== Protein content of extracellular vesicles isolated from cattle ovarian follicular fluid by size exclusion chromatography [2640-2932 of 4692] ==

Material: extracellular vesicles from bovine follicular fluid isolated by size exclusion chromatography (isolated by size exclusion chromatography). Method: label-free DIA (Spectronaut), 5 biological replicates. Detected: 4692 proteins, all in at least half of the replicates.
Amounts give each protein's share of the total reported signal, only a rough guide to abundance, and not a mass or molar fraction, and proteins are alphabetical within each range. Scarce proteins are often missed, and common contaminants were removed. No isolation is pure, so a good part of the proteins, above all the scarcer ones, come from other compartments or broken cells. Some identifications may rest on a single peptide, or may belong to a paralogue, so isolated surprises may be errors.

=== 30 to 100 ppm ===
A0A4W2EDZ1 Small ribosomal subunit protein uS14
A0A4W2FE03 Ig-like domain-containing protein
A0A4W2GEQ4 Ubiquitin-like domain-containing protein
AARSD1 Alanyl-tRNA synthetase domain containing 1
ABHD12 Abhydrolase domain containing 12
ACP2 Acid phosphatase 2, lysosomal
ADAM17 ADAM metallopeptidase domain 17
ADD3 Adducin 3
ADGRL2 Adhesion G protein-coupled receptor L2
ADPGK ADP dependent glucokinase
AGPAT3 1-acylglycerol-3-phosphate O-acyltransferase 3
AIMP1 Aminoacyl tRNA synthetase complex interacting multifunctional protein 1
ALDH16A1 Aldehyde dehydrogenase family 16 member A1
ALDH6A1 Aldehyde dehydrogenase 6 family member A1
AMFR Autocrine motility factor receptor
ANAPC4 Anaphase-promoting complex subunit 4
ANGPTL4 Angiopoietin like 4
AP1G2 Adaptor related protein complex 1 subunit gamma 2
AP1M1 AP-1 complex subunit mu-1
AP1S1 AP complex subunit sigma
API5 Apoptosis inhibitor 5
APTX Aprataxin
ARAF non-specific serine/threonine protein kinase
ARMH4 Armadillo like helical domain containing 4
ASAH1 N-acylsphingosine amidohydrolase 1
ATG3 Ubiquitin-like-conjugating enzyme ATG3
ATL2 Atlastin GTPase 2
ATP11B Phospholipid-transporting ATPase
ATP6V0A2 V-type proton ATPase subunit a
ATP6V1C1 V-type proton ATPase subunit C
ATP6V1D V-type proton ATPase subunit D
ATXN2L Ataxin 2 like
AZGP1 Alpha-2-glycoprotein 1, zinc-binding
BCCIP BRCA2 and CDKN1A-interacting protein
BIN1 Bridging integrator 1
BMPR1B Serine/threonine-protein kinase receptor
BPNT1 3'(2'), 5'-bisphosphate nucleotidase 1
BRI3BP BRI3 binding protein
BRK1 BRICK1 subunit of SCAR/WAVE actin nucleating complex
C17orf75 Chromosome 19 C17orf75 homolog
C19H17orf49 Chromosome 19 C17orf49 homolog
C20H5orf51 F-box protein 4
CACYBP Calcyclin-binding protein
CARS1 cysteine--tRNA ligase
CBR3 Carbonyl reductase (NADPH)
CC2D1A Coiled-coil and C2 domain containing 1A
CCL21 C-C motif chemokine ligand 21
CD2AP CD2 associated protein
CDC42BPB non-specific serine/threonine protein kinase
CDCP1 CUB domain containing protein 1
CDK5RAP3 CDK5 regulatory subunit associated protein 3
CDK9 Cyclin dependent kinase 9
CHID1 Chitinase domain containing 1
CHMP4A Charged multivesicular body protein 4A
CHMP7 Charged multivesicular body protein 7
CIAO3 Cytosolic iron-sulfur assembly component 3
CIRBP Cold-inducible RNA-binding protein
CIT non-specific serine/threonine protein kinase
CLDN3 Claudin 3
CLEC3B C-type lectin domain family 3 member B
CLGN Calmegin
CLPTM1L CLPTM1 like
CNIH3 Cornichon family AMPA receptor auxiliary protein 3
CNOT10 CCR4-NOT transcription complex subunit 10
CNOT3 CCR4-NOT transcription complex subunit 3
CNOT7 poly(A)-specific ribonuclease
COG1 Conserved oligomeric Golgi complex subunit 1
COG3 Conserved oligomeric Golgi complex subunit 3
COG7 Conserved oligomeric Golgi complex subunit 7
COL21A1 Collagen type XXI alpha 1 chain
CRISPLD2 Cysteine rich secretory protein LCCL domain containing 2
CSNK1G1 non-specific serine/threonine protein kinase
CWF19L1 CWF19 like cell cycle control factor 1
DBI Diazepam binding inhibitor, acyl-CoA binding protein
DCTN5 Dynactin subunit 5
DCTPP1 dCTP pyrophosphatase 1
DDX58 RNA helicase
DHX57 DExH-box helicase 57
DIP2B Disco interacting protein 2 homolog B
DIPK2A Divergent protein kinase domain 2A
DOCK11 Dedicator of cytokinesis 11
DPY30 Dpy-30 histone methyltransferase complex regulatory subunit
DPYD Dihydropyrimidine dehydrogenase
EFEMP1 EGF containing fibulin extracellular matrix protein 1
EIF2B2 Eukaryotic translation initiation factor 2B subunit beta
EIF5 Eukaryotic translation initiation factor 5
ERLEC1 Endoplasmic reticulum lectin
EXTL2 Exostosin like glycosyltransferase 2
FBXO7 F-box protein 7
FERMT2 Fermitin family member 2
FGFR1OP FGFR1 oncogene partner
FGL1 Fibrinogen like 1
FHL2 Four and a half LIM domains 2
FIP1L1 Pre-mRNA 3'-end-processing factor FIP1
FKBP10 peptidylprolyl isomerase
FKBP15 peptidylprolyl isomerase
FLII FLII actin remodeling protein
FLRT2 Fibronectin leucine rich transmembrane protein 2
FNBP1L Formin-binding protein 1-like
G3BP2 G3BP stress granule assembly factor 2
GALC Galactocerebrosidase
GALM Aldose 1-epimerase
GET1 Guided entry of tail-anchored proteins factor 1
GLB1 Beta-galactosidase
GLYR1 Glyoxylate reductase 1 homolog
GNB1L G protein subunit beta 1 like
GNE Glucosamine (UDP-N-acetyl)-2-epimerase/N-acetylmannosamine kinase
GNPNAT1 Glucosamine 6-phosphate N-acetyltransferase
GPD1L Glycerol-3-phosphate dehydrogenase
GREB1 Growth regulating estrogen receptor binding 1
GTF3C5 General transcription factor IIIC subunit 5
HADH Hydroxyacyl-CoA dehydrogenase
HAUS5 HAUS augmin like complex subunit 5
HAUS8 HAUS augmin like complex subunit 8
HEATR1 HEAT repeat-containing protein 1
HEATR5B HEAT repeat containing 5B
HECTD3 HECT domain E3 ubiquitin protein ligase 3
HINT2 Histidine triad nucleotide binding protein 2
HMGB1 High mobility group box 1
HMGCS1 Hydroxymethylglutaryl-CoA synthase
HNRNPH2 Heterogeneous nuclear ribonucleoprotein H2
HOOK3 Hook microtubule tethering protein 3
HSPH1 Heat shock protein 105 kDa
HUS1 Checkpoint protein
IDI1 isopentenyl-diphosphate Delta-isomerase
IHH Hedgehog protein
ILVBL 2-hydroxyacyl-CoA lyase 2
INF2 Inverted formin, FH2 and WH2 domain containing
INPP5B phosphoinositide 5-phosphatase
INTS10 Integrator complex subunit 10
INTS4 Integrator complex subunit 4
INTS6 Integrator complex subunit 6
KCMF1 E3 ubiquitin-protein ligase KCMF1
KIF2A Kinesin-like protein
KYAT1 Kynurenine aminotransferase 1
LASP1 LIM and SH3 domain protein 1
LMNA Lamin A/C
LOC113875558 Uncharacterized LOC113875559
LOC113879928 Serpin A3-8
LOC113881265 glutathione transferase
LOC113883857 Sulfotransferase
LOC113884536 Steroid 17-alpha-hydroxylase/17,20 lyase
LOC113886452 Pepsin A
LOC113894312 Multifunctional protein ADE2
LOC113894643 Alpha-S2-casein
LOC113895027 Dynein light chain
LOC113896860 Histone PARylation factor 1
LOC113905598 Tripartite motif-containing protein 5-like
LRPAP1 LDL receptor related protein associated protein 1
LRRC69 ubiquitinyl hydrolase 1
LRRN1 Leucine rich repeat neuronal 1
LSR Lipolysis stimulated lipoprotein receptor
LUC7L LUC7 like
MACROD1 Mono-ADP ribosylhydrolase 1
MAGED2 MAGE family member D2
MAN2B1 Alpha-mannosidase
MAP2K2 Mitogen-activated protein kinase kinase 2
MAP3K4 Mitogen-activated protein kinase kinase kinase 4
MATN2 Matrilin 2
MDN1 Midasin
MED1 Mediator of RNA polymerase II transcription subunit 1
MED14 Mediator of RNA polymerase II transcription subunit 14
MICOS13 MICOS complex subunit MIC13
MPDZ Multiple PDZ domain crumbs cell polarity complex component
MPG DNA-3-methyladenine glycosylase II
MYL9 Myosin light chain 9
NAA10 N-terminal amino-acid N(alpha)-acetyltransferase NatA
NAGK N-acetyl-D-glucosamine kinase
NAXD ATP-dependent (S)-NAD(P)H-hydrate dehydratase
NBAS NBAS subunit of NRZ tethering complex
NCAPG Non-SMC condensin I complex subunit G
NDC1 Nucleoporin NDC1
NDUFA4 NDUFA4 mitochondrial complex associated
NECTIN3 Nectin cell adhesion molecule 3
NELFA Negative elongation factor complex member A
NELFB Negative elongation factor complex member B
NEO1 Neogenin 1
NNT proton-translocating NAD(P)(+) transhydrogenase
NR5A1 Nuclear receptor subfamily 5 group A member 1
NSFL1C NSFL1 cofactor p47
NTNG1 Netrin G1
NTPCR Nucleoside-triphosphatase, cancer-related
NUMBL Numb-like protein
OAS1 2'-5' oligoadenylate synthase
OIT3 Oncoprotein induced transcript 3
OLFML1 Olfactomedin like 1
OPA1 Dynamin-like 120 kDa protein, mitochondrial
OSBP Oxysterol-binding protein
PAK1IP1 PAK1 interacting protein 1
PARP12 Poly(ADP-ribose) polymerase family member 12
PBRM1 Polybromo 1
PDCD10 Programmed cell death 10
PDIA5 Protein disulfide isomerase family A member 5
PDLIM4 PDZ and LIM domain 4
PDLIM5 PDZ and LIM domain 5
PELO Protein pelota homolog
PGM3 Phosphoacetylglucosamine mutase
PHB2 Prohibitin
PIGS Phosphatidylinositol glycan anchor biosynthesis class S
PKP1 Plakophilin 1
PLCG1 1-phosphatidylinositol 4,5-bisphosphate phosphodiesterase gamma
PM20D1 Peptidase M20 domain containing 1
PML Promyelocytic leukemia
POLR1B DNA-directed RNA polymerase subunit beta
POLR3F DNA-directed RNA polymerase III subunit RPC6
PPFIBP1 PPFIA binding protein 1
PPIP5K2 Inositol hexakisphosphate and diphosphoinositol-pentakisphosphate kinase
PPME1 Protein phosphatase methylesterase 1
PSIP1 PC4 and SFRS1 interacting protein 1
PSMB4 Proteasome subunit beta
PSMB5 Proteasome subunit beta
PUM2 Pumilio RNA binding family member 2
RAB33B RAB33B, member RAS oncogene family
RALGAPA2 Ral GTPase activating protein catalytic alpha subunit 2
RASA4B RAS p21 protein activator 4B
RBM15B RNA binding motif protein 15B
REEP3 Receptor expression-enhancing protein
RNF31 RBR-type E3 ubiquitin transferase
RNPS1 RNA-binding protein with serine-rich domain 1
ROR1 Receptor tyrosine kinase like orphan receptor 1
RPP40 Ribonuclease P/MRP subunit p40
RPRD1B Regulation of nuclear pre-mRNA domain-containing protein
RSF1 Remodeling and spacing factor 1
RUFY1 RUN and FYVE domain containing 1
RYK Receptor like tyrosine kinase
SAFB2 Scaffold attachment factor B2
SAMHD1 Deoxynucleoside triphosphate triphosphohydrolase SAMHD1
SART1 Spliceosome associated factor 1, recruiter of U4/U6.U5 tri-snRNP
SEC62 Translocation protein SEC62
SELENBP1 Methanethiol oxidase
SET SET nuclear proto-oncogene
SF3B5 Splicing factor 3B subunit 5
SFTPB Surfactant protein B
SGCE Sarcoglycan epsilon
SH3GLB1 Endophilin-B1
SHC1 SHC adaptor protein 1
SIPA1L1 Signal induced proliferation associated 1 like 1
SLC2A13 Solute carrier family 2 member 13
SLC9A7 Sodium/hydrogen exchanger
SNX17 Sorting nexin-17
SNX18 Sorting nexin
SON SON DNA binding protein
SPATA5L1 Spermatogenesis associated 5 like 1
STAM Signal transducing adaptor molecule
STAMBPL1 STAM binding protein like 1
STK25 Serine/threonine kinase 25
STRADA STE20 related adaptor alpha
STX5 Syntaxin 5
STX8 Syntaxin 8
SUPT5H Transcription elongation factor SPT5
SZT2 SZT2 subunit of KICSTOR complex
TAOK3 TAO kinase 3
TARS3 threonine--tRNA ligase
TBC1D17 TBC1 domain family member 17
TCEA1 Transcription elongation factor
TCERG1 Transcription elongation regulator 1
TEP1 Telomerase associated protein 1
TFEB Mediator of RNA polymerase II transcription subunit 20
THADA THADA armadillo repeat containing
THEM6 Thioesterase superfamily member 6
THOC2 THO complex subunit 2
TKFC Triokinase/FMN cyclase
TM2D2 TM2 domain containing 2
TMEM50A Transmembrane protein 50A
TMEM94 Transmembrane protein 94
TMTC3 dolichyl-phosphate-mannose--protein mannosyltransferase
TMUB1 Transmembrane and ubiquitin like domain containing 1
TOMM70 Translocase of outer mitochondrial membrane 70
TRIP13 Pachytene checkpoint protein 2 homolog
TRMT112 Multifunctional methyltransferase subunit TRM112-like protein
TTC26 Intraflagellar transport protein 56
TXNRD1 thioredoxin-disulfide reductase
UBE2Z Ubiquitin conjugating enzyme E2 Z
UBE3C HECT-type E3 ubiquitin transferase
UBL4A Ubiquitin-like protein 4A
UBR5 Ubiquitin protein ligase E3 component n-recognin 5
UBXN4 UBX domain protein 4
UBXN7 UBX domain-containing protein 7
UST Uronyl 2-sulfotransferase
UXT Ubiquitously expressed prefoldin like chaperone
VASP Vasodilator stimulated phosphoprotein
VGF VGF nerve growth factor inducible
VWA5A von Willebrand factor A domain containing 5A
VWF von Willebrand factor
WASF2 Wiskott-Aldrich syndrome protein family member
WDR35 WD repeat-containing protein 35
WDR70 WD repeat domain 70
ZDHHC3 Palmitoyltransferase
ZDHHC5 Palmitoyltransferase
ZDHHC6 Palmitoyltransferase
ZFAND2B Zinc finger AN1-type containing 2B
ZFPL1 Zinc finger protein-like 1
ZNRD2 Zinc ribbon domain containing 2